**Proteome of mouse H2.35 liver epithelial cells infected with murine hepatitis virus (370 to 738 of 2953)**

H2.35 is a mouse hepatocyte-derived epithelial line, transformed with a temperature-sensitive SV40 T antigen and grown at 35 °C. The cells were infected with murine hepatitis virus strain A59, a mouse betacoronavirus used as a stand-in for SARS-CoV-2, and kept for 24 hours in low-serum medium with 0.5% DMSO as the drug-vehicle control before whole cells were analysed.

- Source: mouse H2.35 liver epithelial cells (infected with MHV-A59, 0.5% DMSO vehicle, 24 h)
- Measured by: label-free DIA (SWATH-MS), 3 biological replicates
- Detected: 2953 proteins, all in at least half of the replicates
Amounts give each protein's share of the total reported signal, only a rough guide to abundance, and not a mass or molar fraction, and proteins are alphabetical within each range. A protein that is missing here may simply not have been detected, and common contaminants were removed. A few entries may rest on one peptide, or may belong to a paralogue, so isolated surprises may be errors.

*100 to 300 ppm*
- 2a, Non-structural protein 2a [P19738] from Murine coronavirus
- Aacs, Acetoacetyl-CoA synthetase [Q9D2R0]
- Acaa2, 3-ketoacyl-CoA thiolase, mitochondrial [Q8BWT1]
- Acaca, Acetyl-CoA carboxylase 1 [Q5SWU9]
- Acads, Short-chain specific acyl-CoA dehydrogenase, mitochondrial [Q07417]
- Aco1, Cytoplasmic aconitate hydratase [P28271]
- Acsf2, Medium-chain acyl-CoA ligase ACSF2, mitochondrial [Q8VCW8]
- Adk, Adenosine kinase [P55264]
- Ahsa1, Activator of 90 kDa heat shock protein ATPase homolog 1 [Q8BK64]
- Ak3, GTP:AMP phosphotransferase AK3, mitochondrial [Q9WTP7]
- Akr1a1, Aldo-keto reductase family 1 member A1 [Q9JII6]
- Akr1b1, Aldo-keto reductase family 1 member B1 [P45376]
- Aldh3a1, Aldehyde dehydrogenase, dimeric NADP-preferring [P47739]
- Aldh9a1, 4-trimethylaminobutyraldehyde dehydrogenase [Q9JLJ2]
- Aldoc, Fructose-bisphosphate aldolase C [P05063]
- Ap2a1, AP-2 complex subunit alpha-1 [P17426]
- Ap2a2, AP-2 complex subunit alpha-2 [P17427]
- Apip, Methylthioribulose-1-phosphate dehydratase [Q9WVQ5]
- Arf5, ADP-ribosylation factor 5 [P84084]
- Arfgap2, ADP-ribosylation factor GTPase-activating protein 2 [Q99K28]
- Arl6ip5, PRA1 family protein 3 [Q8R5J9]
- Arpc2, Actin-related protein 2/3 complex subunit 2 [Q9CVB6]
- Arpin, Arpin [Q9D0A3]
- Ass1, Argininosuccinate synthase [P16460]
- Atp1b1, Sodium/potassium-transporting ATPase subunit beta-1 [P14094]
- Atp2a2, Sarcoplasmic/endoplasmic reticulum calcium ATPase 2 [O55143]
- Atp5me, ATP synthase F(0) complex subunit e, mitochondrial [Q06185]
- Atp5mg, ATP synthase F(0) complex subunit g, mitochondrial [Q9CPQ8]
- Atp5pb, ATP synthase peripheral stalk subunit b, mitochondrial [Q9CQQ7]
- Atp6v0d1, V-type proton ATPase subunit d 1 [P51863]
- Atp6v1a, V-type proton ATPase catalytic subunit A [P50516]
- Atp6v1b2, V-type proton ATPase subunit B, brain isoform [P62814]
- Atp6v1c1, V-type proton ATPase subunit C 1 [Q9Z1G3]
- Atxn10, Ataxin-10 [P28658]
- Bag2, BAG family molecular chaperone regulator 2 [Q91YN9]
- Bag3, BAG family molecular chaperone regulator 3 [Q9JLV1]
- Basp1, Brain acid soluble protein 1 [Q91XV3]
- Baz1b, Tyrosine-protein kinase BAZ1B [Q9Z277]
- Bcap31, B-cell receptor-associated protein 31 [Q61335]
- Blvra, Biliverdin reductase A [Q9CY64]
- C1qbp, Complement component 1 Q subcomponent-binding protein, mitochondrial [Q8R5L1]
- Cacybp, Calcyclin-binding protein [Q9CXW3]
- Capn1, Calpain-1 catalytic subunit [O35350]
- Capzb, F-actin-capping protein subunit beta [A2AMW0]
- Carhsp1, Calcium-regulated heat stable protein 1 [Q9CR86]
- Cbx5, Chromobox protein homolog 5 [Q61686]
- Ccar1, Cell division cycle and apoptosis regulator protein 1 [Q8CH18]
- Cd2ap, CD2-associated protein [Q9JLQ0]
- Cdc37, Hsp90 co-chaperone Cdc37 [Q61081]
- Cdk1, Cyclin-dependent kinase 1 [P11440]
- Cfl2, Cofilin-2 [P45591]
- Clic4, Chloride intracellular channel protein 4 [Q9QYB1]
- Cnbp, CCHC-type zinc finger nucleic acid binding protein [P53996]
- Copb1, Coatomer subunit beta [Q9JIF7]
- Copb2, Coatomer subunit beta' [O55029]
- Copg1, Coatomer subunit gamma-1 [Q9QZE5]
- Cops3, COP9 signalosome complex subunit 3 [O88543]
- Coro1b, Coronin-1B [Q9WUM3]
- Cox5a, Cytochrome c oxidase subunit 5A, mitochondrial [P12787]
- Cpd, Carboxypeptidase D [O89001]
- Cpox, Oxygen-dependent coproporphyrinogen-III oxidase, mitochondrial [P36552]
- Crip2, Cysteine-rich protein 2 [Q9DCT8]
- Crkl, Crk-like protein [P47941]
- Csnk2a1, Casein kinase II subunit alpha [Q60737]
- Cth, Cystathionine gamma-lyase [Q8VCN5]
- Ctnna1, Catenin alpha-1 [P26231]
- Ctnnbl1, Beta-catenin-like protein 1 [Q9CWL8]
- Ctps1, CTP synthase 1 [P70698]
- Ctsb, Cathepsin B [P10605]
- Cxadr, Coxsackievirus and adenovirus receptor homolog [P97792]
- Cyb5b, Cytochrome b5 type B [Q9CQX2]
- Cyc1, Cytochrome c1, heme protein, mitochondrial [Q9D0M3]
- Cyp51a1, Lanosterol 14-alpha demethylase [Q8K0C4]
- Dbnl, Drebrin-like protein [Q62418]
- Dcaf13, DDB1- and CUL4-associated factor 13 [Q6PAC3]
- Ddb1, DNA damage-binding protein 1 [Q3U1J4]
- Ddt, D-dopachrome decarboxylase [O35215]
- Ddx1, ATP-dependent RNA helicase DDX1 [Q91VR5]
- Ddx18, ATP-dependent RNA helicase DDX18 [Q8K363]
- Ddx23, RNA helicase [D3Z0M9]
- Ddx39a, ATP-dependent RNA helicase DDX39A [Q8VDW0]
- Ddx39b, Spliceosome RNA helicase Ddx39b [Q9Z1N5]
- Ddx42, ATP-dependent RNA helicase DDX42 [Q810A7]
- Ddx6, Probable ATP-dependent RNA helicase DDX6 [P54823]
- Dek, Protein DEK [Q7TNV0]
- Dkc1, H/ACA ribonucleoprotein complex subunit DKC1 [Q9ESX5]
- Dld, Dihydrolipoyl dehydrogenase, mitochondrial [O08749]
- Dnaja1, DnaJ homolog subfamily A member 1 [P63037]
- Dnaja2, DnaJ homolog subfamily A member 2 [Q9QYJ0]
- Drg2, Developmentally-regulated GTP-binding protein 2 [Q9QXB9]
- Dync1li1, Cytoplasmic dynein 1 light intermediate chain 1 [Q8R1Q8]
- Edf1, Endothelial differentiation-related factor 1 [Q9JMG1]
- Eea1, Early endosome antigen 1 [Q8BL66]
- Ehd2, EH domain-containing protein 2 [Q8BH64]
- Ehd4, EH domain-containing protein 4 [Q9EQP2]
- Eif2a, Eukaryotic translation initiation factor 2A [Q8BJW6]
- Eif2s2, Eukaryotic translation initiation factor 2 subunit 2 [Q99L45]
- Eif3i, Eukaryotic translation initiation factor 3 subunit I [Q9QZD9]
- Eif5b, Eukaryotic translation initiation factor 5B [Q05D44]
- Eif6, Eukaryotic translation initiation factor 6 [O55135]
- Esyt1, Extended synaptotagmin-1 [Q3U7R1]
- Etf1, Eukaryotic peptide chain release factor subunit 1 [Q8BWY3]
- F11r, Junctional adhesion molecule A [O88792]
- Fabp5, Fatty acid-binding protein 5 [Q05816]
- FAM120A, Constitutive coactivator of PPAR-gamma-like protein 1 [Q6A0A9]
- Farsb, Phenylalanine--tRNA ligase beta subunit [Q9WUA2]
- Fdxr, NADPH:adrenodoxin oxidoreductase, mitochondrial [Q61578]
- Fkbp2, Peptidyl-prolyl cis-trans isomerase FKBP2 [P45878]
- G3bp2, Ras GTPase-activating protein-binding protein 2 [P97379]
- Gart, Trifunctional purine biosynthetic protein adenosine-3 [Q64737]
- Gcn1, Stalled ribosome sensor GCN1 [E9PVA8]
- Gdi1, Rab GDP dissociation inhibitor alpha [P50396]
- Get3, ATPase GET3 [O54984]
- Gfm1, Elongation factor G, mitochondrial [Q8K0D5]
- Glo1, Lactoylglutathione lyase [Q9CPU0]
- Gnai3, Guanine nucleotide-binding protein G(i) subunit alpha-3 [Q9DC51]
- Gnl1, Guanine nucleotide-binding protein-like 1 [P36916]
- Gns, N-acetylglucosamine-6-sulfatase [Q8BFR4]
- Gpd1l, Glycerol-3-phosphate dehydrogenase 1-like protein [Q3ULJ0]
- Grpel1, GrpE protein homolog 1, mitochondrial [Q99LP6]
- Grwd1, Glutamate-rich WD repeat-containing protein 1 [Q810D6]
- Gsdmd, Gasdermin-D [Q9D8T2]
- Gsto1, Glutathione S-transferase omega-1 [O09131]
- Hadhb, Trifunctional enzyme subunit beta, mitochondrial [Q99JY0]
- Hars1, Histidine--tRNA ligase, cytoplasmic [Q61035]
- Hnrnpf, Heterogeneous nuclear ribonucleoprotein F [Q9Z2X1]
- Hnrnph2, Heterogeneous nuclear ribonucleoprotein H2 [P70333]
- Hnrnpll, Heterogeneous nuclear ribonucleoprotein L-like [Q921F4]
- Hnrnpm, Heterogeneous nuclear ribonucleoprotein M [Q9D0E1]
- Hnrnpul2, Heterogeneous nuclear ribonucleoprotein U-like protein 2 [Q00PI9]
- Hsd17b4, Peroxisomal multifunctional enzyme type 2 [P51660]
- Hspa4, Heat shock 70 kDa protein 4 [Q3U2G2]
- Hspa4l, Heat shock 70 kDa protein 4L [P48722]
- Hyou1, Hypoxia up-regulated protein 1 [Q9JKR6]
- Iars2, Isoleucine--tRNA ligase, mitochondrial [Q8BIJ6]
- Idh1, Isocitrate dehydrogenase [NADP] cytoplasmic [O88844]
- Idh3g, Isocitrate dehydrogenase [NAD] subunit gamma 1, mitochondrial [P70404]
- Igf2bp1, Insulin-like growth factor 2 mRNA-binding protein 1 [O88477]
- Ilf2, Interleukin enhancer-binding factor 2 [Q9CXY6]
- Ilk, Scaffold protein ILK [O55222]
- Ipo4, Importin-4 [Q8VI75]
- Ipo7, Importin-7 [Q9EPL8]
- Itga3, Integrin alpha-3 [Q62470]
- Itpa, Inosine triphosphate pyrophosphatase [Q9D892]
- Ivd, Isovaleryl-CoA dehydrogenase, mitochondrial [Q9JHI5]
- Jpt2, Jupiter microtubule associated homolog 2 [Q6PGH2]
- Kif5b, Kinesin-1 heavy chain [Q61768]
- Kpna2, Importin subunit alpha-1 [P52293]
- Krt20, Keratin, type I cytoskeletal 20 [Q9D312]
- Lamp1, Lysosome-associated membrane glycoprotein 1 [P11438]
- Lap3, Cytosol aminopeptidase [Q9CPY7]
- Lars1, Leucine--tRNA ligase, cytoplasmic [Q8BMJ2]
- Lbr, Delta(14)-sterol reductase LBR [Q3U9G9]
- Letm1, Mitochondrial proton/calcium exchanger protein [Q9Z2I0]
- Lima1, LIM domain and actin-binding protein 1 [Q9ERG0]
- Lman1, Protein ERGIC-53 [Q9D0F3]
- Lman2, Vesicular integral-membrane protein VIP36 [Q9DBH5]
- Lsm3, U6 snRNA-associated Sm-like protein LSm3 [P62311]
- Lsm6, U6 snRNA-associated Sm-like protein LSm6 [P62313]
- Lss, Lanosterol synthase [Q8BLN5]
- Lta4h, Leukotriene A-4 hydrolase [P24527]
- M6pr, Cation-dependent mannose-6-phosphate receptor [P24668]
- Mad2l1, Mitotic spindle assembly checkpoint protein MAD2A [Q9Z1B5]
- Maoa, Amine oxidase [flavin-containing] A [Q64133]
- Map1b, Microtubule-associated protein 1B [P14873]
- Map4, Microtubule-associated protein 4 [P27546]
- Mapk1, Mitogen-activated protein kinase 1 [P63085]
- Marcks, Myristoylated alanine-rich C-kinase substrate [P26645]
- Mat2b, Methionine adenosyltransferase 2 subunit beta [Q99LB6]
- Mki67, Proliferation marker protein Ki-67 [E9PVX6]
- Mpst, 3-mercaptopyruvate sulfurtransferase [Q99J99]
- Msh2, DNA mismatch repair protein Msh2 [P43247]
- Msh6, DNA mismatch repair protein Msh6 [P54276]
- Mta2, Metastasis-associated protein MTA2 [Q9R190]
- Mtarc2, Mitochondrial amidoxime reducing component 2 [Q922Q1]
- Mthfd1, C-1-tetrahydrofolate synthase, cytoplasmic [Q922D8]
- Mtrex, Exosome RNA helicase MTR4 [Q9CZU3]
- Naa50, N-alpha-acetyltransferase 50 [Q6PGB6]
- Nampt, Nicotinamide phosphoribosyltransferase [Q99KQ4]
- Nans, N-acetylneuraminate-9-phosphate synthase [Q99J77]
- Napa, Alpha-soluble NSF attachment protein [Q9DB05]
- Nat10, RNA cytidine acetyltransferase [Q8K224]
- Ndufa10, NADH dehydrogenase [ubiquinone] 1 alpha subcomplex subunit 10, mitochondrial [Q99LC3]
- Ndufa13, NADH dehydrogenase [ubiquinone] 1 alpha subcomplex subunit 13 [Q9ERS2]
- Ndufa2, NADH dehydrogenase [ubiquinone] 1 alpha subcomplex subunit 2 [Q9CQ75]
- Ndufa7, NADH dehydrogenase [ubiquinone] 1 alpha subcomplex subunit 7 [Q9Z1P6]
- Ndufa8, NADH dehydrogenase [ubiquinone] 1 alpha subcomplex subunit 8 [Q9DCJ5]
- Ndufb11, NADH dehydrogenase [ubiquinone] 1 beta subcomplex subunit 11, mitochondrial [O09111]
- Ndufb9, NADH dehydrogenase [ubiquinone] 1 beta subcomplex subunit 9 [Q9CQJ8]
- Ndufs3, NADH dehydrogenase [ubiquinone] iron-sulfur protein 3, mitochondrial [Q9DCT2]
- Nedd8, Ubiquitin-like protein NEDD8 [P29595]
- Nherf1, Na(+)/H(+) exchange regulatory cofactor NHE-RF1 [P70441]
- Nnt, NAD(P) transhydrogenase, mitochondrial [Q61941]
- Nomo1, BOS complex subunit NOMO1 [Q6GQT9]
- Npc2, NPC intracellular cholesterol transporter 2 [Q9Z0J0]
- Nploc4, Nuclear protein localization protein 4 homolog [P60670]
- Npm3, Nucleoplasmin-3 [Q9CPP0]
- Nsdhl, Sterol-4-alpha-carboxylate 3-dehydrogenase, decarboxylating [Q9R1J0]
- Nsf, Vesicle-fusing ATPase [P46460]
- Numa1, Nuclear mitotic apparatus protein 1 [E9Q7G0]
- Nup50, Nuclear pore complex protein Nup50 [Q9JIH2]
- Nutf2, Nuclear transport factor 2 [P61971]
- Ola1, Obg-like ATPase 1 [Q9CZ30]
- Orc1, Origin recognition complex subunit 1 [Q9Z1N2]
- Pak2, Serine/threonine-protein kinase PAK 2 [Q8CIN4]
- Parp1, Poly [ADP-ribose] polymerase [Q921K2]
- Parp4, Protein mono-ADP-ribosyltransferase PARP4 [E9PYK3]
- Pdcd6, Programmed cell death protein 6 [P12815]
- Pdha1, Pyruvate dehydrogenase E1 component subunit alpha, somatic form, mitochondrial [P35486]
- Pdhb, Pyruvate dehydrogenase E1 component subunit beta, mitochondrial [Q9D051]
- Pepd, Xaa-Pro dipeptidase [Q11136]
- Pfas, Phosphoribosylformylglycinamidine synthase [Q5SUR0]
- Pfdn2, Prefoldin subunit 2 [O70591]
- Pfkm, ATP-dependent 6-phosphofructokinase, muscle type [P47857]
- Pgp, Glycerol-3-phosphate phosphatase [Q8CHP8]
- Pgrmc2, Membrane-associated progesterone receptor component 2 [Q80UU9]
- Phf5a, PHD finger-like domain-containing protein 5A [P83870]
- Pin1, Peptidyl-prolyl cis-trans isomerase NIMA-interacting 1 [Q9QUR7]
- Pitrm1, Presequence protease, mitochondrial [Q8K411]
- Plxnb2, Plexin-B2 [B2RXS4]
- Pola1, DNA polymerase alpha catalytic subunit [P33609]
- Ppp1ca, Serine/threonine-protein phosphatase PP1-alpha catalytic subunit [P62137]
- Ppp1r7, Protein phosphatase 1 regulatory subunit 7 [Q3UM45]
- Prkar1a, cAMP-dependent protein kinase type I-alpha regulatory subunit [Q9DBC7]
- Prkcsh, Glucosidase 2 subunit beta [O08795]
- Prpf31, U4/U6 small nuclear ribonucleoprotein Prp31 [Q8CCF0]
- Prpf6, Pre-mRNA-processing factor 6 [Q91YR7]
- Psma1, Proteasome subunit alpha type-1 [Q9R1P4]
- Psma2, Proteasome subunit alpha type-2 [P49722]
- Psma4, Proteasome subunit alpha type-4 [Q9R1P0]
- Psmb3, Proteasome subunit beta type-3 [Q9R1P1]
- Psmb5, Proteasome subunit beta type-5 [O55234]
- Psmc5, 26S proteasome regulatory subunit 8 [P62196]
- Psmd3, 26S proteasome non-ATPase regulatory subunit 3 [P14685]
- Psmd4, 26S proteasome non-ATPase regulatory subunit 4 [O35226]
- Psmd6, 26S proteasome non-ATPase regulatory subunit 6 [Q99JI4]
- Pspc1, Paraspeckle component 1 [Q8R326]
- Psph, Phosphoserine phosphatase [Q99LS3]
- Ptrh2, Peptidyl-tRNA hydrolase 2, mitochondrial [Q8R2Y8]
- Purb, Transcriptional regulator protein Pur-beta [O35295]
- Pycr3, Pyrroline-5-carboxylate reductase 3 [Q9DCC4]
- Rab10, Ras-related protein Rab-10 [P61027]
- Rab14, Ras-related protein Rab-14 [Q91V41]
- Rab2a, Ras-related protein Rab-2A [P53994]
- Rad23b, UV excision repair protein RAD23 homolog B [P54728]
- Ranbp2, E3 SUMO-protein ligase RanBP2 [Q9ERU9]
- Rbbp4, Histone-binding protein RBBP4 [Q60972]
- Rbm3, RNA-binding protein 3 [O89086]
- Rfc2, Replication factor C subunit 2 [Q9WUK4]
- Rfc3, Replication factor C subunit 3 [Q8R323]
- Rfc5, Replication factor C subunit 5 [Q9D0F6]
- Rida, 2-iminobutanoate/2-iminopropanoate deaminase [P52760]
- Rpap3, RNA polymerase II-associated protein 3 [Q9D706]
- Rpl15, Large ribosomal subunit protein eL15 [Q9CZM2]
- Rps10, Small ribosomal subunit protein eS10 [P63325]
- Rps24, Small ribosomal subunit protein eS24 [P62849]
- Rrp12, RRP12-like protein [Q6P5B0]
- Rtn3, Reticulon-3 [Q9ES97]
- RTRAF, RNA transcription, translation and transport factor protein [Q9CQE8]
- Ruvbl2, RuvB-like 2 [Q9WTM5]
- Samm50, Sorting and assembly machinery component 50 homolog [Q8BGH2]
- Sart3, Spliceosome associated factor 3, U4/U6 recycling protein [Q9JLI8]
- Scarb2, Lysosome membrane protein 2 [O35114]
- Scp2, Sterol carrier protein 2 [P32020]
- Scpep1, Retinoid-inducible serine carboxypeptidase [Q920A5]
- Scrib, Protein scribble homolog [Q80U72]
- Sdha, Succinate dehydrogenase [ubiquinone] flavoprotein subunit, mitochondrial [Q8K2B3]
- Sec13, Protein SEC13 homolog [Q9D1M0]
- Sec61a1, Protein transport protein Sec61 subunit alpha isoform 1 [P61620]
- Serpinh1, Serpin H1 [P19324]
- Sf3a1, Splicing factor 3A subunit 1 [Q8K4Z5]
- Sf3a3, Splicing factor 3A subunit 3 [Q9D554]
- Sh3bgrl, Adapter Sh3bgrl [Q9JJU8]
- Skp1, S-phase kinase-associated protein 1 [Q9WTX5]
- Slc25a10, Mitochondrial dicarboxylate carrier [Q9QZD8]
- Slc25a13, Electrogenic aspartate/glutamate antiporter SLC25A13, mitochondrial [Q9QXX4]
- Slk, STE20-like serine/threonine-protein kinase [O54988]
- Smarca5, SWI/SNF-related matrix-associated actin-dependent regulator of chromatin subfamily A member 5 [Q91ZW3]
- Smc1a, Structural maintenance of chromosomes protein 1A [Q9CU62]
- Smc2, Structural maintenance of chromosomes protein 2 [Q8CG48]
- Smc3, Structural maintenance of chromosomes protein 3 [Q9CW03]
- Smchd1, Structural maintenance of chromosomes flexible hinge domain-containing protein 1 [Q6P5D8]
- Smu1, WD40 repeat-containing protein SMU1 [Q3UKJ7]
- Snrnp40, U5 small nuclear ribonucleoprotein 40 kDa protein [Q6PE01]
- Snrpa1, U2 small nuclear ribonucleoprotein A' [P57784]
- Snrpf, Small nuclear ribonucleoprotein F [P62307]
- Snx2, Sorting nexin-2 [Q9CWK8]
- Snx5, Sorting nexin-5 [Q9D8U8]
- Sptbn1, Spectrin beta chain, non-erythrocytic 1 [Q62261]
- Srrm2, Serine/arginine repetitive matrix protein 2 [Q8BTI8]
- Srsf6, Serine/arginine-rich splicing factor 6 [Q3TWW8]
- Ssna1, Microtubule nucleation factor SSNA1 [Q9JJ94]
- Stt3a, Dolichyl-diphosphooligosaccharide--protein glycosyltransferase subunit STT3A [P46978]
- Sub1, Activated RNA polymerase II transcriptional coactivator p15 [P11031]
- Suclg2, Succinate--CoA ligase [GDP-forming] subunit beta, mitochondrial [Q9Z2I8]
- Sugt1, Protein SGT1 homolog [Q9CX34]
- Sumo1, Small ubiquitin-related modifier 1 [P63166]
- Surf4, Surfeit locus protein 4 [Q64310]
- Tbcb, Tubulin-folding cofactor B [Q9D1E6]
- Tfrc, Transferrin receptor protein 1 [Q62351]
- Thada, tRNA (32-2'-O)-methyltransferase regulator THADA [A8C756]
- Them6, Protein THEM6 [Q80ZW2]
- Timm44, Mitochondrial import inner membrane translocase subunit TIM44 [O35857]
- Timm50, Mitochondrial import inner membrane translocase subunit TIM50 [Q9D880]
- Tmem43, Transmembrane protein 43 [Q9DBS1]
- Tnks1bp1, 182 kDa tankyrase-1-binding protein [P58871]
- Tomm34, Mitochondrial import receptor subunit TOM34 [Q9CYG7]
- Tomm40, Mitochondrial import receptor subunit TOM40 homolog [Q9QYA2]
- Tomm70, Mitochondrial import receptor subunit TOM70 [Q9CZW5]
- Top1, DNA topoisomerase 1 [Q04750]
- Top2a, DNA topoisomerase 2-alpha [Q01320]
- Tpp1, Tripeptidyl-peptidase 1 [O89023]
- Tsn, Translin [Q62348]
- Tspan8, Tetraspanin-8 [Q8R3G9]
- Tst, Thiosulfate sulfurtransferase [P52196]
- Tuba1c, Tubulin alpha-1C chain [P68373]
- Twf1, Twinfilin-1 [Q91YR1]
- Txndc12, Thioredoxin domain-containing protein 12 [Q9CQU0]
- Txndc17, Thioredoxin domain-containing protein 17 [Q9CQM5]
- Uba2, SUMO-activating enzyme subunit 2 [Q9Z1F9]
- Ube2z, Ubiquitin-conjugating enzyme E2 Z [Q3UE37]
- Ubqln1, Ubiquilin-1 [Q8R317]
- Ufd1, Ubiquitin recognition factor in ER-associated degradation protein 1 [P70362]
- Uggt1, UDP-glucose:glycoprotein glucosyltransferase 1 [Q6P5E4]
- Ugp2, UTP--glucose-1-phosphate uridylyltransferase [Q91ZJ5]
- Upf1, Regulator of nonsense transcripts 1 [Q9EPU0]
- Uqcr10, Cytochrome b-c1 complex subunit 9 [Q8R1I1]
- Uqcrfs1, Cytochrome b-c1 complex subunit Rieske, mitochondrial [Q9CR68]
- Uqcrq, Cytochrome b-c1 complex subunit 8 [Q9CQ69]
- Uso1, General vesicular transport factor p115 [Q9Z1Z0]
- Usp39, Ubiquitin carboxyl-terminal hydrolase 39 [Q3TIX9]
- Vars1, Valine--tRNA ligase [Q9Z1Q9]
- Vps4b, Vacuolar protein sorting-associated protein 4B [P46467]
- Wars1, Tryptophan--tRNA ligase, cytoplasmic [P32921]
- Wbp2, WW domain-binding protein 2 [P97765]
- Wnk1, Serine/threonine-protein kinase WNK1 [P83741]
- Xpo1, Exportin-1 [Q6P5F9]
- Xpo5, Exportin-5 [Q924C1]
- Xrn2, 5'-3' exoribonuclease 2 [Q9DBR1]
- Ybx1, Y-box-binding protein 1 [P62960]
- Ybx3, Y-box-binding protein 3 [Q9JKB3]
- Zc2hc1a, Zinc finger C2HC domain-containing protein 1A [Q8BJH1]

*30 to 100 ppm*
- Atp5mf, ATP synthase F(0) complex subunit f, mitochondrial [P56135]
- Bola1, BolA-like protein 1 [Q9D8S9]
- Bud31, Protein BUD31 homolog [Q6PGH1]
- Cops4, COP9 signalosome complex subunit 4 [O88544]
- Csrp1, Cysteine and glycine-rich protein 1 [P97315]
- Ctsz, Cathepsin Z [Q9WUU7]
- Dnajc9, DnaJ homolog subfamily C member 9 [Q91WN1]
- Dpp3, Dipeptidyl peptidase 3 [Q99KK7]
- Leo1, RNA polymerase-associated protein LEO1 [Q5XJE5]
- Mcu, Calcium uniporter protein, mitochondrial [Q3UMR5]
- Ncapg, Non-SMC condensin I complex, subunit G [E9PWG6]
- Ndrg1, Protein NDRG1 [Q62433]
- Nudt21, Cleavage and polyadenylation specificity factor subunit 5 [Q9CQF3]
- Prdx4, Peroxiredoxin-4 [O08807]
- Sec31a, Protein transport protein Sec31A [Q3UPL0]
- Sec62, Translocation protein SEC62 [Q8BU14]
- Sephs1, Selenide, water dikinase 1 [Q8BH69]
- Slc25a12, Electrogenic aspartate/glutamate antiporter SLC25A12, mitochondrial [Q8BH59]
- Sord, Sorbitol dehydrogenase [Q64442]
- Tbcd, Tubulin-specific chaperone D [Q8BYA0]
- Tcerg1, Transcription elongation regulator 1 [Q8CGF7]
- Tma7, Translation machinery-associated protein 7 [Q8K003]
- Uhrf1, E3 ubiquitin-protein ligase UHRF1 [Q8VDF2]
- Vasp, Vasodilator-stimulated phosphoprotein [P70460]
- Xdh, Xanthine dehydrogenase/oxidase [Q00519]
- Xrcc5, X-ray repair cross-complementing protein 5 [P27641]
- Ywhaz, 14-3-3 protein zeta/delta [P63101]